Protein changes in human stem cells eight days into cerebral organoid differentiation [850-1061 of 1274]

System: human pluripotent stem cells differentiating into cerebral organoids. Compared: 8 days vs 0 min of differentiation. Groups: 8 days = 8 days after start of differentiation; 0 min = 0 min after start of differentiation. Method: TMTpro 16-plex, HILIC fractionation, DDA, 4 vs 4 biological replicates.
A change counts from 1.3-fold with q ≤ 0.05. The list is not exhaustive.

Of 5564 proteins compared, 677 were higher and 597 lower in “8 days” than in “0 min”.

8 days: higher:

| Gene name | Protein | Factor | Consistent replicates |
| --- | --- | --- | --- |
| APMAP | Adipocyte plasma membrane-associated protein | 1.5-fold | 4/4 |
| PDXP | Chronophin | 1.5-fold | 4/4 |
| ATXN10 | Ataxin-10 | 1.5-fold | 4/4 |
| MIEN1 | Migration and invasion enhancer 1 | 1.5-fold | 4/4 |
| HMGA2 | High mobility group protein HMGI-C | 1.5-fold | 4/4 |
| MTPN | Myotrophin | 1.5-fold | 4/4 |
| ATP2B1 | Plasma membrane calcium-transporting ATPase 1 | 1.5-fold | 4/4 |
| CCDC8 | Coiled-coil domain-containing protein 8 | 1.4-fold | 4/4 |
| CUL5 | Cullin-5 | 1.4-fold | 4/4 |
| PLXNA1 | Plexin-A1 | 1.4-fold | 4/4 |
| SRGAP2/SRGAP2B | SLIT-ROBO Rho GTPase-activating protein 2 | 1.4-fold | 4/4 |
| OSBPL8 | Oxysterol-binding protein-related protein 8 | 1.4-fold | 4/4 |
| ELAVL1 | ELAV-like protein 1 | 1.4-fold | 4/4 |
| IFT81 | Intraflagellar transport protein 81 homolog | 1.4-fold | 4/4 |
| CSK | Tyrosine-protein kinase CSK | 1.4-fold | 4/4 |
| HMGB2 | High mobility group protein B2 | 1.4-fold | 4/4 |
| DCTN3 | Dynactin subunit 3 | 1.4-fold | 4/4 |
| RO60 | RNA-binding protein RO60 | 1.4-fold | 4/4 |
| PAXX | Protein PAXX | 1.4-fold | 4/4 |
| SLC12A2 | Solute carrier family 12 member 2 | 1.4-fold | 3/3 |
| CPNE2 | Copine-2 | 1.4-fold | 4/4 |
| PDPK1/PDPK2P | 3-phosphoinositide-dependent protein kinase 1 | 1.4-fold | 3/3 |
| KDM8 | Bifunctional peptidase and arginyl-hydroxylase JMJD5 | 1.4-fold | 4/4 |
| TBC1D5 | TBC1 domain family member 5 | 1.4-fold | 3/3 |
| AK1 | Adenylate kinase isoenzyme 1 | 1.4-fold | 4/4 |
| USP24 | Ubiquitin carboxyl-terminal hydrolase 24 | 1.4-fold | 4/4 |
| AP1M1 | AP-1 complex subunit mu-1 | 1.4-fold | 4/4 |
| GAA | Lysosomal alpha-glucosidase | 1.4-fold | 4/4 |
| PAFAH1B1 | Platelet-activating factor acetylhydrolase IB subunit beta | 1.4-fold | 4/4 |
| HIP1 | Huntingtin-interacting protein 1 | 1.4-fold | 4/4 |
| ZFYVE9 | Zinc finger FYVE domain-containing protein 9 | 1.4-fold | 3/3 |
| NPC1 | NPC intracellular cholesterol transporter 1 | 1.4-fold | 4/4 |
| OARD1 | ADP-ribose glycohydrolase OARD1 | 1.4-fold | 4/4 |
| LMAN2L | VIP36-like protein | 1.4-fold | 4/4 |
| KIF3B | Kinesin-like protein KIF3B | 1.4-fold | 4/4 |
| CRTC1 | CREB-regulated transcription coactivator 1 | 1.4-fold | 4/4 |
| NOVA2 | RNA-binding protein Nova-2 | 1.4-fold | 4/4 |
| ATP7A | Copper-transporting ATPase 1 | 1.4-fold | 2/2 |
| KIF5B | Kinesin-1 heavy chain | 1.4-fold | 4/4 |
| MOB1A/MOB1B | MOB kinase activator 1A | 1.4-fold | 4/4 |
| RABL2B/RABL2A | Rab-like protein 2B | 1.4-fold | 4/4 |
| UNK | RING finger protein unkempt homolog | 1.4-fold | 3/3 |
| NEDD4 | E3 ubiquitin-protein ligase NEDD4 | 1.4-fold | 3/3 |
| LBR | Delta(14)-sterol reductase LBR | 1.4-fold | 4/4 |
| PRPSAP1 | Phosphoribosyl pyrophosphate synthase-associated protein 1 | 1.4-fold | 4/4 |
| CYRIB | CYFIP-related Rac1 interactor B | 1.4-fold | 4/4 |
| NUDT11 | Diphosphoinositol polyphosphate phosphohydrolase 3-beta | 1.4-fold | 4/4 |
| LMNB2 | Lamin-B2 | 1.4-fold | 4/4 |
| QNG1 | Queuosine 5'-phosphate N-glycosylase/hydrolase | 1.4-fold | 4/4 |
| COLGALT1 | Procollagen galactosyltransferase 1 | 1.4-fold | 4/4 |
| FAM98B | Protein FAM98B | 1.4-fold | 4/4 |
| CRABP1 | Cellular retinoic acid-binding protein 1 | 1.4-fold | 4/4 |
| SESTD1 | SEC14 domain and spectrin repeat-containing protein 1 | 1.4-fold | 3/3 |
| NUDT16 | U8 snoRNA-decapping enzyme | 1.4-fold | 4/4 |
| TPP1 | Tripeptidyl-peptidase 1 | 1.4-fold | 4/4 |
| CSRP2 | Cysteine and glycine-rich protein 2 | 1.4-fold | 4/4 |
| JAG1 | Protein jagged-1 | 1.4-fold | 3/3 |
| GSK3B | Glycogen synthase kinase-3 beta | 1.4-fold | 4/4 |
| SEPTIN8 | Septin-8 | 1.4-fold | 4/4 |
| SPTBN2 | Spectrin beta chain, non-erythrocytic 2 | 1.4-fold | 4/4 |
| ZNF280C | Zinc finger protein 280C | 1.4-fold | 4/4 |
| TCEAL3 | Transcription elongation factor A protein-like 3 | 1.4-fold | 4/4 |
| TMEM263 | Transmembrane protein 263 | 1.4-fold | 4/4 |
| NIPSNAP1 | Protein NipSnap homolog 1 | 1.4-fold | 4/4 |
| KLC1 | Kinesin light chain 1 | 1.4-fold | 4/4 |
| CKB | Creatine kinase B-type | 1.4-fold | 4/4 |
| RAPGEF6 | Rap guanine nucleotide exchange factor 6 | 1.4-fold | 2/2 |
| MAPK1 | Mitogen-activated protein kinase 1 | 1.4-fold | 4/4 |
| ZNF280D | Zinc finger protein 280D | 1.4-fold | 4/4 |
| LRATD2 | Protein LRATD2 | 1.4-fold | 4/4 |
| HNRNPH3 | Heterogeneous nuclear ribonucleoprotein H3 | 1.4-fold | 4/4 |
| TUBB4B | Tubulin beta-4B chain | 1.4-fold | 4/4 |
| FAM114A2 | Protein FAM114A2 | 1.4-fold | 4/4 |
| PPM1F | Protein phosphatase 1F | 1.4-fold | 4/4 |
| ARMCX3 | Armadillo repeat-containing X-linked protein 3 | 1.4-fold | 4/4 |
| ACP1 | Low molecular weight phosphotyrosine protein phosphatase | 1.4-fold | 4/4 |
| SEPTIN2 | Septin-2 | 1.4-fold | 4/4 |
| GSS | Glutathione synthetase | 1.4-fold | 4/4 |
| PCYOX1 | Prenylcysteine oxidase 1 | 1.4-fold | 4/4 |
| PANK4 | 4'-phosphopantetheine phosphatase | 1.4-fold | 4/4 |
| PRKAA1 | 5'-AMP-activated protein kinase catalytic subunit alpha-1 | 1.4-fold | 4/4 |
| DLGAP4 | Disks large-associated protein 4 | 1.4-fold | 4/4 |
| AS3MT | Arsenite methyltransferase | 1.4-fold | 4/4 |
| TWF1 | Twinfilin-1 | 1.4-fold | 4/4 |
| PDE4DIP | Myomegalin | 1.4-fold | 4/4 |
| PHF14 | PHD finger protein 14 | 1.4-fold | 4/4 |
| ACTR10 | Actin-related protein 10 | 1.4-fold | 4/4 |
| CETN2 | Centrin-2 | 1.4-fold | 4/4 |
| PKNOX1 | Homeobox protein PKNOX1 | 1.4-fold | 4/4 |
| COMMD6 | COMM domain-containing protein 6 | 1.4-fold | 3/3 |
| DCK | Deoxycytidine kinase | 1.4-fold | 4/4 |
| AKR7A2 | Aflatoxin B1 aldehyde reductase member 2 | 1.4-fold | 4/4 |
| COMMD10 | COMM domain-containing protein 10 | 1.4-fold | 4/4 |
| AKAP11 | A-kinase anchor protein 11 | 1.4-fold | 3/3 |
| DAD1 | Dolichyl-diphosphooligosaccharide--protein glycosyltransferase subunit DAD1 | 1.4-fold | 4/4 |
| KHDRBS1 | KH domain-containing, RNA-binding, signal transduction-associated protein 1 | 1.4-fold | 4/4 |
| PHF2 | Lysine-specific demethylase PHF2 | 1.4-fold | 4/4 |
| ECI1 | Enoyl-CoA delta isomerase 1, mitochondrial | 1.4-fold | 4/4 |
| RALY | RNA-binding protein Raly | 1.4-fold | 4/4 |
| PFKM | ATP-dependent 6-phosphofructokinase, muscle type | 1.4-fold | 4/4 |
| FNIP1 | Folliculin-interacting protein 1 | 1.4-fold | 4/4 |
| RAB2B | Ras-related protein Rab-2B | 1.4-fold | 4/4 |
| LMAN1 | Protein ERGIC-53 | 1.4-fold | 4/4 |
| PPP1CB | Serine/threonine-protein phosphatase PP1-beta catalytic subunit | 1.4-fold | 4/4 |
| MAPKAPK2 | MAP kinase-activated protein kinase 2 | 1.4-fold | 4/4 |
| DYNC2H1 | Cytoplasmic dynein 2 heavy chain 1 | 1.4-fold | 4/4 |

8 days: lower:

| Gene | Description | Factor | Consistent replicates |
| --- | --- | --- | --- |
| CSDE1 | Cold shock domain-containing protein E1 | 1.4-fold | 4/4 |
| DDX24 | ATP-dependent RNA helicase DDX24 | 1.4-fold | 4/4 |
| FAU | Ubiquitin-like FUBI-ribosomal protein eS30 fusion protein | 1.4-fold | 4/4 |
| B2M | Beta-2-microglobulin | 1.4-fold | 4/4 |
| IDH3B | Isocitrate dehydrogenase [NAD] subunit beta, mitochondrial | 1.4-fold | 4/4 |
| DHCR7 | 7-dehydrocholesterol reductase | 1.4-fold | 4/4 |
| PRKY/PRKX | Putative serine/threonine-protein kinase PRKY | 1.4-fold | 3/3 |
| CDC7 | Cell division cycle 7-related protein kinase | 1.4-fold | 4/4 |
| RCC2 | Protein RCC2 | 1.4-fold | 4/4 |
| ITM2C | Integral membrane protein 2C | 1.4-fold | 4/4 |
| RPL37 | Large ribosomal subunit protein eL37 | 1.4-fold | 4/4 |
| RPL24 | Large ribosomal subunit protein eL24 | 1.4-fold | 4/4 |
| LYAR | Cell growth-regulating nucleolar protein | 1.4-fold | 4/4 |
| PBXIP1 | Pre-B-cell leukemia transcription factor-interacting protein 1 | 1.4-fold | 4/4 |
| PNP | Purine nucleoside phosphorylase | 1.4-fold | 4/4 |
| LRRN1 | Leucine-rich repeat neuronal protein 1 | 1.4-fold | 4/4 |
| MDH1 | Malate dehydrogenase, cytoplasmic | 1.4-fold | 4/4 |
| PALD1 | Paladin | 1.4-fold | 4/4 |
| DNMT3A | DNA (cytosine-5)-methyltransferase 3A | 1.4-fold | 4/4 |
| AK4 | Adenylate kinase 4, mitochondrial | 1.4-fold | 4/4 |
| ATL3 | Atlastin-3 | 1.4-fold | 4/4 |
| UTP25 | U3 small nucleolar RNA-associated protein 25 homolog | 1.4-fold | 4/4 |
| CYCS | Cytochrome c | 1.4-fold | 4/4 |
| RPL13 | Large ribosomal subunit protein eL13 | 1.4-fold | 4/4 |
| MALT1 | Mucosa-associated lymphoid tissue lymphoma translocation protein 1 | 1.4-fold | 4/4 |
| METAP2 | Methionine aminopeptidase 2 | 1.4-fold | 4/4 |
| KIAA0319L | Dyslexia-associated protein KIAA0319-like protein | 1.4-fold | 4/4 |
| UBE2C | Ubiquitin-conjugating enzyme E2 C | 1.4-fold | 4/4 |
| COQ8B | Atypical kinase COQ8B, mitochondrial | 1.4-fold | 4/4 |
| RACK1 | Small ribosomal subunit protein RACK1 | 1.4-fold | 4/4 |
| CLUH | Clustered mitochondria protein homolog | 1.4-fold | 4/4 |
| DDX54 | ATP-dependent RNA helicase DDX54 | 1.4-fold | 4/4 |
| CUTC | Copper homeostasis protein cutC homolog | 1.4-fold | 4/4 |
| RPL10/RPL10L | Large ribosomal subunit protein uL16 | 1.4-fold | 4/4 |
| FDFT1 | Squalene synthase | 1.4-fold | 4/4 |
| LTV1 | Protein LTV1 homolog | 1.4-fold | 4/4 |
| PRDX1 | Peroxiredoxin-1 | 1.4-fold | 4/4 |
| PWP2 | Periodic tryptophan protein 2 homolog | 1.4-fold | 4/4 |
| NOMO1 | BOS complex subunit NOMO1 | 1.4-fold | 4/4 |
| DDX47 | Probable ATP-dependent RNA helicase DDX47 | 1.4-fold | 4/4 |
| NOL7 | U3 small nucleolar RNA-associated protein NOL7 | 1.4-fold | 4/4 |
| FHL3 | Four and a half LIM domains protein 3 | 1.4-fold | 4/4 |
| PDCD11 | Protein RRP5 homolog | 1.4-fold | 4/4 |
| MAIP1 | m-AAA protease-interacting protein 1, mitochondrial | 1.4-fold | 4/4 |
| RPL23 | Large ribosomal subunit protein uL14 | 1.4-fold | 4/4 |
| NOL10 | Nucleolar protein 10 | 1.4-fold | 4/4 |
| NIP7 | 60S ribosome subunit biogenesis protein NIP7 homolog | 1.4-fold | 4/4 |
| HSPA9 | Stress-70 protein, mitochondrial | 1.4-fold | 4/4 |
| RHPN2/RHPN2P1 | Rhophilin-2 | 1.4-fold | 3/3 |
| EMD | Emerin | 1.4-fold | 4/4 |
| SEPHS1 | Selenide, water dikinase 1 | 1.4-fold | 4/4 |
| TMX1 | Thioredoxin-related transmembrane protein 1 | 1.4-fold | 4/4 |
| TSPO | Translocator protein | 1.4-fold | 3/3 |
| TRIM25 | E3 ubiquitin/ISG15 ligase TRIM25 | 1.4-fold | 4/4 |
| PEX1 | Peroxisomal ATPase PEX1 | 1.3-fold | 4/4 |
| CARMIL1 | F-actin-uncapping protein LRRC16A | 1.3-fold | 4/4 |
| GCLM | Glutamate--cysteine ligase regulatory subunit | 1.3-fold | 4/4 |
| ZNF593 | Zinc finger protein 593 | 1.3-fold | 3/3 |
| KRI1 | Protein KRI1 homolog | 1.3-fold | 4/4 |
| MRPL17 | Large ribosomal subunit protein bL17m | 1.3-fold | 4/4 |
| RPL7L1 | Ribosomal protein uL30-like | 1.3-fold | 4/4 |
| NR2C2AP | Nuclear receptor 2C2-associated protein | 1.3-fold | 4/4 |
| RPUSD3 | Mitochondrial mRNA pseudouridine synthase RPUSD3 | 1.3-fold | 3/3 |
| FKBP4 | Peptidyl-prolyl cis-trans isomerase FKBP4 | 1.3-fold | 4/4 |
| ARFGEF1 | Brefeldin A-inhibited guanine nucleotide-exchange protein 1 | 1.3-fold | 4/4 |
| EIF4E2 | Eukaryotic translation initiation factor 4E type 2 | 1.3-fold | 4/4 |
| HSP90AB2P | Putative heat shock protein HSP 90-beta 2 | 1.3-fold | 4/4 |
| GTPBP10 | GTP-binding protein 10 | 1.3-fold | 4/4 |
| MYH14 | Myosin-14 | 1.3-fold | 4/4 |
| NVL | Nuclear valosin-containing protein-like | 1.3-fold | 4/4 |
| SV2A | Synaptic vesicle glycoprotein 2A | 1.3-fold | 4/4 |
| RPF1 | Ribosome production factor 1 | 1.3-fold | 4/4 |
| ACTN1 | Alpha-actinin-1 | 1.3-fold | 4/4 |
| HSPA2 | Heat shock-related 70 kDa protein 2 | 1.3-fold | 4/4 |
| RPF2 | Ribosome production factor 2 homolog | 1.3-fold | 4/4 |
| POLR1E | DNA-directed RNA polymerase I subunit RPA49 | 1.3-fold | 4/4 |
| PLD3 | 5'-3' exonuclease PLD3 | 1.3-fold | 4/4 |
| NOP53 | Ribosome biogenesis protein NOP53 | 1.3-fold | 4/4 |
| TIMMDC1 | Complex I assembly factor TIMMDC1, mitochondrial | 1.3-fold | 3/3 |
| NOC4L | Nucleolar complex protein 4 homolog | 1.3-fold | 4/4 |
| HOOK1 | Protein Hook homolog 1 | 1.3-fold | 4/4 |
| KLHDC4 | Kelch domain-containing protein 4 | 1.3-fold | 4/4 |
| ACSL3 | Fatty acid CoA ligase Acsl3 | 1.3-fold | 4/4 |
| STX6 | Syntaxin-6 | 1.3-fold | 4/4 |
| UBE2S | Ubiquitin-conjugating enzyme E2 S | 1.3-fold | 3/3 |
| FGD4 | FYVE, RhoGEF and PH domain-containing protein 4 | 1.3-fold | 4/4 |
| SDAD1 | Protein SDA1 homolog | 1.3-fold | 4/4 |
| EARS2 | Nondiscriminating glutamyl-tRNA synthetase EARS2, mitochondrial | 1.3-fold | 4/4 |
| WDR36 | WD repeat-containing protein 36 | 1.3-fold | 4/4 |
| IVD | Isovaleryl-CoA dehydrogenase, mitochondrial | 1.3-fold | 4/4 |
| UCK2 | Uridine-cytidine kinase 2 | 1.3-fold | 4/4 |
| ZNF106 | Zinc finger protein 106 | 1.3-fold | 4/4 |
| NUSAP1 | Nucleolar and spindle-associated protein 1 | 1.3-fold | 4/4 |
| DHX29 | ATP-dependent RNA helicase DHX29 | 1.3-fold | 4/4 |
| NSA2 | Ribosome biogenesis protein NSA2 homolog | 1.3-fold | 4/4 |
| KLHL7 | Kelch-like protein 7 | 1.3-fold | 3/3 |
| ACOT13 | Acyl-coenzyme A thioesterase 13 | 1.3-fold | 4/4 |
| DDX56 | Probable ATP-dependent RNA helicase DDX56 | 1.3-fold | 4/4 |
| DBT | Lipoamide acyltransferase component of branched-chain alpha-keto acid dehydrogenase complex, mitochondrial | 1.3-fold | 4/4 |
| LPCAT1 | Lysophosphatidylcholine acyltransferase 1 | 1.3-fold | 4/4 |
| PTPN6 | Tyrosine-protein phosphatase non-receptor type 6 | 1.3-fold | 4/4 |
| TBL3 | Transducin beta-like protein 3 | 1.3-fold | 4/4 |
| PPP2R5A | Serine/threonine-protein phosphatase 2A 56 kDa regulatory subunit alpha isoform | 1.3-fold | 3/3 |
| MORF4L1 | Mortality factor 4-like protein 1 | 1.3-fold | 4/4 |
| FPGS | Folylpolyglutamate synthase, mitochondrial | 1.3-fold | 3/3 |
| ATP2C1 | Calcium-transporting ATPase type 2C member 1 | 1.3-fold | 4/4 |